Title: Trabd – TraB domain containing, Rattus norvegicus

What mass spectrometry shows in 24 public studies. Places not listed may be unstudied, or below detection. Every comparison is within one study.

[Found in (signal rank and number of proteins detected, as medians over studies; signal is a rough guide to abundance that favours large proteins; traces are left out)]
• right ventricle; #1800 of 5300 (1 study)
• right atrium; #1800 of 5700 (1 study)
• left ventricle; #1800 of 5400 (1 study)
• left atrium; #1900 of 5600 (1 study)
• submandibular gland; #2000 of 4700 (1 study)
• INS-1E cells; #3100 of 10000 (1 study)
• heart; #2300 of 4600 (5 studies, 1300 to 2900)
• INS-1 cells; #2400 of 5000 (1 study)
• kidney tubules; #2900 of 5900 (1 study)
• heart left ventricle; #2300 of 3900 (1 study)
• cardiomyocytes; #2800 of 5500 (1 study)
• atrial cardiomyocytes; #2600 of 4400 (1 study)
• neurointermediate lobe of pituitary; #3200 of 6800 (1 study)
• cultured neuronal cells; #3300 of 6300 (1 study)
• glomerulus; #3300 of 6200 (1 study)
• prostate; #2700 of 3900 (1 study)
• liver; #2800 of 4300 (4 studies, 2100 to 3100)
• kidney; #3900 of 7600 (2 studies, 3100 to 4700)
• NR8383 cells; #4100 of 6000 (1 study)
• bone marrow mesenchymal stromal cells; #5000 of 7300 (1 study)
• spinal cord; #4900 of 7100 (1 study)

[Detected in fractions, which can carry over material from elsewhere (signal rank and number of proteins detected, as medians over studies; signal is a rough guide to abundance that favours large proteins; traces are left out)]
• INS-1E cells, membranes; #1500 of 9300 (1 study)

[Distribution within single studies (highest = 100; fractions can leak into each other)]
• fractions of INS-1E cells: membranes 100, whole 41, nucleus 28, cytoplasm 2

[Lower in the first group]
• neonatal rat ventricular myocytes in culture | Tbx18 transduction vs GFP transduction | 1.4-fold (n=5)

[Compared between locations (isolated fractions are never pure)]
• Rattus norvegicus INS-1E cells | cytoplasm vs total lysate | 29-fold lower (n=3)
• Rattus norvegicus INS-1E cells | membrane fraction vs total lysate | 2-fold higher (n=3)